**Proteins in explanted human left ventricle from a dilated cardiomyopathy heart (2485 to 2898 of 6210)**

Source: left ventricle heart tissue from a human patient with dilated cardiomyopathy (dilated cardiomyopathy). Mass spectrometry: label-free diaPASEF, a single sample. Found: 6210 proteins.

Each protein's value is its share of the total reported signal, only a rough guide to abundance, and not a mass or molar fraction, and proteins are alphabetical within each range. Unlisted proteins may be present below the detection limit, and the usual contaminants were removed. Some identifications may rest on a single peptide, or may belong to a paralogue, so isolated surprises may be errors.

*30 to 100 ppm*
gene	protein
AAMP	Angio-associated migratory cell protein
AARS2	Alanine--tRNA ligase, mitochondrial
ABCB10	ATP-binding cassette sub-family B member 10, mitochondrial
ABHD16A	Phosphatidylserine lipase ABHD16A
ABRAXAS2	BRISC complex subunit Abraxas 2
ACAD10	Acyl-CoA dehydrogenase family member 10
ACBD5	Acyl-CoA-binding domain-containing protein 5
ACE	Angiotensin-converting enzyme
ACIN1	Apoptotic chromatin condensation inducer in the nucleus
ACOT8	Acyl-coenzyme A thioesterase 8
ACP6	Lysophosphatidic acid phosphatase type 6
ACSF3	Malonate--CoA ligase ACSF3, mitochondrial
ACSS2	Acetyl-coenzyme A synthetase, cytoplasmic
ACTG2	Actin, gamma-enteric smooth muscle
ADAM10	Disintegrin and metalloproteinase domain-containing protein 10
ADRM1	Proteasomal ubiquitin receptor ADRM1
ADSS2/ADSS1	Adenylosuccinate synthetase isozyme 2
AFAP1L1	Actin filament-associated protein 1-like 1
AGFG1	Arf-GAP domain and FG repeat-containing protein 1
AGO2/AGO1	Protein argonaute-2
AGO3/AGO4/AGO2/…	Protein argonaute-3
AGPAT1	1-acyl-sn-glycerol-3-phosphate acyltransferase alpha
AGTRAP	Type-1 angiotensin II receptor-associated protein
AIDA	Axin interactor, dorsalization-associated protein
AKAP13	A-kinase anchor protein 13
AKAP6	A-kinase anchor protein 6
ALPK3	Alpha-protein kinase 3
ANKFY1	Rabankyrin-5
ANKS1A	Ankyrin repeat and SAM domain-containing protein 1A
AP1B1	AP-1 complex subunit beta-1
AP2M1	AP-2 complex subunit mu
AP3B1	AP-3 complex subunit beta-1
AP3D1	AP-3 complex subunit delta-1
AP3M1	AP-3 complex subunit mu-1
APRT	Adenine phosphoribosyltransferase
ARF5	ADP-ribosylation factor 5
ARHGAP17	Rho GTPase-activating protein 17
ARHGEF1	Rho guanine nucleotide exchange factor 1
ARL8B	ADP-ribosylation factor-like protein 8B
ASS1	Argininosuccinate synthase
ATE1	Arginyl-tRNA--protein transferase 1
ATF7IP	Activating transcription factor 7-interacting protein 1
ATP11A	Phospholipid-transporting ATPase IH
ATP5IF1	ATPase inhibitor, mitochondrial
ATXN10	Ataxin-10
BABAM1	BRISC and BRCA1-A complex member 1
BET1	BET1 homolog
BPGM	Bisphosphoglycerate mutase
C1QC	Complement C1q subcomponent subunit C
C2	Complement C2
C4B	Complement C4-B
C5	Complement C5
C9	Complement component C9
CADM1	Cell adhesion molecule 1
CASP1	Caspase-1
CBR3/CBR1	Carbonyl reductase [NADPH] 3
CBX3	Chromobox protein homolog 3
CC2D1A	Coiled-coil and C2 domain-containing protein 1A
CCNY	Cyclin-Y
CCT6B	T-complex protein 1 subunit zeta-2
CD109	CD109 antigen
CDC42EP1	Cdc42 effector protein 1
CHCHD6	MICOS complex subunit MIC25
CHD4	Chromodomain-helicase-DNA-binding protein 4
CHMP5	Charged multivesicular body protein 5
CHORDC1	Cysteine and histidine-rich domain-containing protein 1
CIAPIN1	Anamorsin
CLEC14A	C-type lectin domain family 14 member A
CLN8	Protein CLN8
CLPTM1	Putative lipid scramblase CLPTM1
CMAS	N-acylneuraminate cytidylyltransferase
COG4	Conserved oligomeric Golgi complex subunit 4
COMMD2	COMM domain-containing protein 2
COMMD6	COMM domain-containing protein 6
COPS6	COP9 signalosome complex subunit 6
COPS7A	COP9 signalosome complex subunit 7a
COQ10B	Coenzyme Q-binding protein COQ10 homolog B, mitochondrial
CORO1B	Coronin-1B
COX15	Heme A synthase COX15
CRADD	Death domain-containing protein CRADD
CRELD1	Protein disulfide isomerase CRELD1
CRYBG3	Very large A-kinase anchor protein
CRYL1	Lambda-crystallin homolog
CSNK1A1	Casein kinase I isoform alpha
CTSG	Cathepsin G
CUL5	Cullin-5
CYBRD1	Plasma membrane ascorbate-dependent reductase CYBRD1
CYRIA/CYRIB	CYFIP-related Rac1 interactor A
D2HGDH	D-2-hydroxyglutarate dehydrogenase, mitochondrial
DBN1	Drebrin
DCTN4	Dynactin subunit 4
DCUN1D1	DCN1-like protein 1
DDRGK1	DDRGK domain-containing protein 1
DDX3Y	ATP-dependent RNA helicase DDX3Y
DERL1	Derlin-1
DHCR7	7-dehydrocholesterol reductase
DHRS7B	Dehydrogenase/reductase SDR family member 7B
DHX30	ATP-dependent RNA helicase DHX30
DKC1	H/ACA ribonucleoprotein complex subunit DKC1
DLG1	Disks large homolog 1
DMTN	Dematin
DNAJB11	DnaJ homolog subfamily B member 11
DNAJC13	DnaJ homolog subfamily C member 13
DPP3	Dipeptidyl peptidase 3
DRG2	Developmentally-regulated GTP-binding protein 2
DYNLT3	Dynein light chain Tctex-type 3
ECHDC1	Ethylmalonyl-CoA decarboxylase
EHHADH	Peroxisomal bifunctional enzyme
ELANE	Neutrophil elastase
ELN	Elastin
EMCN	Endomucin
EP300	Histone acetyltransferase p300
ERAP2	Endoplasmic reticulum aminopeptidase 2
ERC1	ELKS/Rab6-interacting/CAST family member 1
ETF1	Eukaryotic peptide chain release factor subunit 1
EXOC2	Exocyst complex component 2
EXOC4	Exocyst complex component 4
EXOC8	Exocyst complex component 8
FAF1	FAS-associated factor 1
FAM234A	Protein FAM234A
FASTKD2	FAST kinase domain-containing protein 2, mitochondrial
FBL	rRNA 2'-O-methyltransferase fibrillarin
FBLN2	Fibulin-2
FHOD3	FH1/FH2 domain-containing protein 3
FKBP10	Peptidyl-prolyl cis-trans isomerase FKBP10
FLYWCH2	FLYWCH family member 2
FMR1	Fragile X messenger ribonucleoprotein 1
FSTL1	Follistatin-related protein 1
FUBP3	Far upstream element-binding protein 3
FXN	Frataxin, mitochondrial
FYTTD1	UAP56-interacting factor
G6PD	Glucose-6-phosphate 1-dehydrogenase
GALK1	Galactokinase
GATB	Glutamyl-tRNA(Gln) amidotransferase subunit B, mitochondrial
GCN1	Stalled ribosome sensor GCN1
GIMAP1	GTPase IMAP family member 1
GIT1	ARF GTPase-activating protein GIT1
GLTP	Glycolipid transfer protein
GMPPB	Mannose-1-phosphate guanylyltransferase catalytic subunit beta
GMPR2	GMP reductase 2
GNAI3	Guanine nucleotide-binding protein G(i) subunit alpha-3
GNS	N-acetylglucosamine-6-sulfatase
GOLGA4	Golgin subfamily A member 4
GOLIM4	Golgi integral membrane protein 4
GPHN	Gephyrin
GSK3A	Glycogen synthase kinase-3 alpha
GSTM5	Glutathione S-transferase Mu 5
GTF2I	General transcription factor II-I
GUCY1A1	Guanylate cyclase soluble subunit alpha-1
GUCY1B1	Guanylate cyclase soluble subunit beta-1
GUF1	Translation factor GUF1, mitochondrial
HBS1L	HBS1-like protein
HEXA	Beta-hexosaminidase subunit alpha
HGH1	Protein HGH1 homolog
HGS	Hepatocyte growth factor-regulated tyrosine kinase substrate
HNRNPUL1	Heterogeneous nuclear ribonucleoprotein U-like protein 1
HRAS	GTPase HRas
HSPA4L/HSPA4	Heat shock 70 kDa protein 4L
ICAM1	Intercellular adhesion molecule 1
IGFBP7	Insulin-like growth factor-binding protein 7
IGHV1-18	Immunoglobulin heavy variable 1-18
IGHV1-69D	Immunoglobulin heavy variable 1-69D
IGHV5-51	Immunoglobulin heavy variable 5-51
IGKV1-5	Immunoglobulin kappa variable 1-5
IGLV1-51	Immunoglobulin lambda variable 1-51
IGLV3-10/IGLV3-1	Immunoglobulin lambda variable 3-10
INPP1	Inositol polyphosphate 1-phosphatase
IPO13	Importin-13
ISG15	Ubiquitin-like protein ISG15
ITGA5	Integrin alpha-5
JAGN1	Protein jagunal homolog 1
KLC1/KLC2	Kinesin light chain 1
KLC4	Kinesin light chain 4
KLHL31	Kelch-like protein 31
KRTCAP2	Dolichyl-diphosphooligosaccharide--protein glycosyltransferase subunit KCP2
L1CAM	Neural cell adhesion molecule L1
LBP	Lipopolysaccharide-binding protein
LDAF1	Lipid droplet assembly factor 1
LETMD1	LETM1 domain-containing protein 1
LGMN	Legumain
LIMS1	LIM and senescent cell antigen-like-containing domain protein 1
LMAN1	Protein ERGIC-53
LPCAT3	Lysophospholipid acyltransferase 5
LSM1	U6 snRNA-associated Sm-like protein LSm1
LUC7L2	Putative RNA-binding protein Luc7-like 2
MAGT1	Dolichyl-diphosphooligosaccharide--protein glycosyltransferase subunit MAGT1
MANF	Mesencephalic astrocyte-derived neurotrophic factor
MAP1S	Microtubule-associated protein 1S
MAP2K3	Dual specificity mitogen-activated protein kinase kinase 3
MAP4K4/MINK1/TNIK	Mitogen-activated protein kinase kinase kinase kinase 4
MAPDA	N6-Methyl-AMP deaminase
MARK3/MARK1	MAP/microtubule affinity-regulating kinase 3
MBNL1	Muscleblind-like protein 1
MCM4	DNA replication licensing factor MCM4
MCM5	DNA replication licensing factor MCM5
MCM7	DNA replication licensing factor MCM7
MCUR1	Mitochondrial calcium uniporter regulator 1
MELTF	Melanotransferrin
MIA3	Transport and Golgi organization protein 1 homolog
MMTAG2	Multiple myeloma tumor-associated protein 2
MOCS2	Molybdopterin synthase catalytic subunit
MPO	Myeloperoxidase
MPP1	55 kDa erythrocyte membrane protein
MPRIP/TRIOBP	Myosin phosphatase Rho-interacting protein
MRPL41	Large ribosomal subunit protein mL41
MRPL47	Large ribosomal subunit protein uL29m
MRPL50	Large ribosomal subunit protein mL50
MRPS15	Small ribosomal subunit protein uS15m
MRPS5	Small ribosomal subunit protein uS5m
MRPS7	Small ribosomal subunit protein uS7m
MSH2	DNA mismatch repair protein Msh2
MT-ATP6	ATP synthase F(0) complex subunit a
MTARC1/MTARC2	Mitochondrial amidoxime-reducing component 1
MTCL2/MTCL1	Microtubule cross-linking factor 2
MTIF2	Translation initiation factor IF-2, mitochondrial
MTOR	Serine/threonine-protein kinase mTOR
MTR	Methionine synthase
MTRF1L	Peptide chain release factor 1-like, mitochondrial
MVK	Mevalonate kinase
MYOF	Myoferlin
MYOZ1	Myozenin-1
NAA15	N-alpha-acetyltransferase 15, NatA auxiliary subunit
NAPG	Gamma-soluble NSF attachment protein
NAPRT	Nicotinate phosphoribosyltransferase
NAV1	Neuron navigator 1
NCDN	Neurochondrin
NCLN	BOS complex subunit NCLN
NDUFAF2	NADH dehydrogenase [ubiquinone] 1 alpha subcomplex assembly factor 2
NDUFAF6	NADH dehydrogenase (ubiquinone) complex I, assembly factor 6
NF1	Neurofibromin
NFIX	Nuclear factor 1 X-type
NFKB1	Nuclear factor NF-kappa-B p105 subunit
NIT1	Deaminated glutathione amidase
NLRC3	NLR family CARD domain-containing protein 3
NMNAT3	Nicotinamide/nicotinic acid mononucleotide adenylyltransferase 3
NT5DC1	5'-nucleotidase domain-containing protein 1
NUBP1	Cytosolic Fe-S cluster assembly factor NUBP1
NUDCD3	NudC domain-containing protein 3
NUDT16/NUDT16L1	U8 snoRNA-decapping enzyme
NUDT16L1	Tudor-interacting repair regulator protein
NUDT21	Cleavage and polyadenylation specificity factor subunit 5
NUDT9	ADP-ribose pyrophosphatase, mitochondrial
NUMA1	Nuclear mitotic apparatus protein 1
NUP93	Nuclear pore complex protein Nup93
OAS3	2'-5'-oligoadenylate synthase 3
OGT	UDP-N-acetylglucosamine--peptide N-acetylglucosaminyltransferase 110 kDa subunit
OLFML3	Olfactomedin-like protein 3
OMA1	Metalloendopeptidase OMA1, mitochondrial
OSBPL9	Oxysterol-binding protein-related protein 9
OSTC	Oligosaccharyltransferase complex subunit OSTC
PARL	Presenilin-associated rhomboid-like protein, mitochondrial
PARS2	Probable proline--tRNA ligase, mitochondrial
PCBD1	Pterin-4-alpha-carbinolamine dehydratase
PDCD4	Programmed cell death protein 4
PEX11B	Peroxisomal membrane protein 11B
PFAS	Phosphoribosylformylglycinamidine synthase
PHLDB2	Pleckstrin homology-like domain family B member 2
PHYHIP	Phytanoyl-CoA hydroxylase-interacting protein
PI4KA	Phosphatidylinositol 4-kinase alpha
PIGT	GPI-anchor transamidase component PIGT
PIN4	Peptidyl-prolyl cis-trans isomerase NIMA-interacting 4
PKN1	Serine/threonine-protein kinase N1
PKN2	Serine/threonine-protein kinase N2
PLCD1	1-phosphatidylinositol 4,5-bisphosphate phosphodiesterase delta-1
PLCL2	Inactive phospholipase C-like protein 2
PLEKHA2	Pleckstrin homology domain-containing family A member 2
PLEKHA5	Pleckstrin homology domain-containing family A member 5
PLXNC1	Plexin-C1
PMM2	Phosphomannomutase 2
PODN	Podocan
POFUT2	GDP-fucose protein O-fucosyltransferase 2
POLR2C	DNA-directed RNA polymerase II subunit RPB3
POMGNT2	Protein O-linked-mannose beta-1,4-N-acetylglucosaminyltransferase 2
PON2	Serum paraoxonase/arylesterase 2
PPCS	Phosphopantothenate--cysteine ligase
PPIC	Peptidyl-prolyl cis-trans isomerase C
PPIL3	Peptidyl-prolyl cis-trans isomerase-like 3
PPP1R13L	RelA-associated inhibitor
PPP2CA	Serine/threonine-protein phosphatase 2A catalytic subunit alpha isoform
PRPF3	U4/U6 small nuclear ribonucleoprotein Prp3
PRPS2	Ribose-phosphate pyrophosphokinase 2
PSMB7	Proteasome subunit beta type-7
PSMD5	26S proteasome non-ATPase regulatory subunit 5
PTDSS1	Phosphatidylserine synthase 1
PTPN1	Tyrosine-protein phosphatase non-receptor type 1
PTX3	Pentraxin-related protein PTX3
PVR	Poliovirus receptor
PXN	Paxillin
PYROXD2	Pyridine nucleotide-disulfide oxidoreductase domain-containing protein 2
RAE1	mRNA export factor RAE1
RALB	Ras-related protein Ral-B
RAP1A	Ras-related protein Rap-1A
RARRES2	Retinoic acid receptor responder protein 2
RBFOX2	RNA binding protein fox-1 homolog 2
RBM24/RBM38	RNA-binding protein 24
RBM4B	RNA-binding protein 4B
RILPL1	RILP-like protein 1
ROMO1	Reactive oxygen species modulator 1
RP2	Protein XRP2
RPL29	Large ribosomal subunit protein eL29
RPTOR	Regulatory-associated protein of mTOR
RRAD	GTP-binding protein RAD
RRP9	U3 small nucleolar RNA-interacting protein 2
S100A9	Protein S100-A9
SAE1	SUMO-activating enzyme subunit 1
SAT2	Thialysine N-epsilon-acetyltransferase
SCAMP3	Secretory carrier-associated membrane protein 3
SCFD2	Sec1 family domain-containing protein 2
SDC4	Syndecan-4
SEC24B	Protein transport protein Sec24B
SEC24D	Protein transport protein Sec24D
SEC63	Translocation protein SEC63 homolog
SELENOP	Selenoprotein P
SERPINB9	Serpin B9
SERPINF1	Pigment epithelium-derived factor
SETD3	Actin-histidine N-methyltransferase
SF3A1	Splicing factor 3A subunit 1
SF3A3	Splicing factor 3A subunit 3
SFXN3	Sideroflexin-3
SH3GL1	Endophilin-A2
SHMT1/SHMT2	Serine hydroxymethyltransferase, cytosolic
SLC12A7	Solute carrier family 12 member 7
SLC25A30	Kidney mitochondrial carrier protein 1
SLC25A31	ADP/ATP translocase 4
SLC25A32	Solute carrier family 25 member 32
SLC25A35	Solute carrier family 25 member 35
SLC29A1	Equilibrative nucleoside transporter 1
SMAD2	Mothers against decapentaplegic homolog 2
SMARCD3/SMARCD2	SWI/SNF-related matrix-associated actin-dependent regulator of chromatin subfamily D member 3
SMC1A	Structural maintenance of chromosomes protein 1A
SMS	Spermine synthase
SNAP91/PICALM	Clathrin coat assembly protein AP180
SNCA	Alpha-synuclein
SNRPA	U1 small nuclear ribonucleoprotein A
SNRPD2	Small nuclear ribonucleoprotein Sm D2
SNRPD3	Small nuclear ribonucleoprotein Sm D3
SNW1	SNW domain-containing protein 1
SNX1	Sorting nexin-1
SORBS3	Vinexin
SPCS1	Signal peptidase complex subunit 1
SPG7	Mitochondrial inner membrane m-AAA protease component paraplegin
SPON1	Spondin-1
SQSTM1	Sequestosome-1
SRP68	Signal recognition particle subunit SRP68
SRPRA	Signal recognition particle receptor subunit alpha
SRSF10	Serine/arginine-rich splicing factor 10
SSR1	Translocon-associated protein subunit alpha
STAT5B	Signal transducer and activator of transcription 5B
STEAP4	Metalloreductase STEAP4
STK24	Serine/threonine-protein kinase 24
STRN4	Striatin-4
STT3B	Dolichyl-diphosphooligosaccharide--protein glycosyltransferase subunit STT3B
STX12	Syntaxin-12
SULT1A3/SULT1A4	Sulfotransferase 1A3
SUMO1	Small ubiquitin-related modifier 1
SWAP70	Switch-associated protein 70
SYNRG	Synergin gamma
SYPL1	Synaptophysin-like protein 1
TAB1	TGF-beta-activated kinase 1 and MAP3K7-binding protein 1
TARDBP	TAR DNA-binding protein 43
TBC1D15	TBC1 domain family member 15
TBC1D4	TBC1 domain family member 4
TBCE	Tubulin-specific chaperone E
TCERG1	Transcription elongation regulator 1
TGOLN2	Trans-Golgi network integral membrane protein 2
THEM4	Acyl-coenzyme A thioesterase THEM4
THSD4	Thrombospondin type-1 domain-containing protein 4
TIGAR	Fructose-2,6-bisphosphatase TIGAR
TIMM10	Mitochondrial import inner membrane translocase subunit Tim10
TIMM21	Mitochondrial import inner membrane translocase subunit Tim21
TJP2	Tight junction protein 2
TKFC	Triokinase/FMN cyclase
TM9SF4	Transmembrane 9 superfamily member 4
TMEM192	Transmembrane protein 192
TMEM263	Transmembrane protein 263
TMEM30A	Cell cycle control protein 50A
TMEM41B	Transmembrane protein 41B
TNKS1BP1	182 kDa tankyrase-1-binding protein
TOMM20	Mitochondrial import receptor subunit TOM20 homolog
TOMM34	Mitochondrial import receptor subunit TOM34
TOP1	DNA topoisomerase 1
TRA2A	Transformer-2 protein homolog alpha
TRIM25	E3 ubiquitin/ISG15 ligase TRIM25
TRNT1	CCA tRNA nucleotidyltransferase 1, mitochondrial
TRUB2	Pseudouridylate synthase TRUB2, mitochondrial
TSC22D2	TSC22 domain family protein 2
TSG101	Tumor susceptibility gene 101 protein
TSNAX	Translin-associated protein X
TSPAN9	Tetraspanin-9
TTC7B	Tetratricopeptide repeat protein 7B
TXNDC15	Thioredoxin domain-containing protein 15
TYMP	Thymidine phosphorylase
UBA3	NEDD8-activating enzyme E1 catalytic subunit
UBA6	Ubiquitin-like modifier-activating enzyme 6
UBE2Z	Ubiquitin-conjugating enzyme E2 Z
UBE3C	Ubiquitin-protein ligase E3C
UBL4A	Ubiquitin-like protein 4A
UBR3	E3 ubiquitin-protein ligase UBR3
UCHL5	Ubiquitin carboxyl-terminal hydrolase isozyme L5
UQCC4	Ubiquinol-cytochrome c reductase complex assembly factor 4
UQCC5	Ubiquinol-cytochrome c reductase complex assembly factor 5
USP47	Ubiquitin carboxyl-terminal hydrolase 47
USP7	Ubiquitin carboxyl-terminal hydrolase 7
USP9Y/USP9X	Ubiquitin carboxyl-terminal hydrolase 9Y
VBP1	Prefoldin subunit 3
VPS37B	Vacuolar protein sorting-associated protein 37B
VTA1	Vacuolar protein sorting-associated protein VTA1 homolog
VTI1B	Vesicle transport through interaction with t-SNAREs homolog 1B
WDR82	WD repeat-containing protein 82
YME1L1	ATP-dependent zinc metalloprotease YME1L1
ZMPSTE24	CAAX prenyl protease 1 homolog
ZNF235	Zinc finger protein 235
ZRANB2	Zinc finger Ran-binding domain-containing protein 2
ZW10	Centromere/kinetochore protein zw10 homolog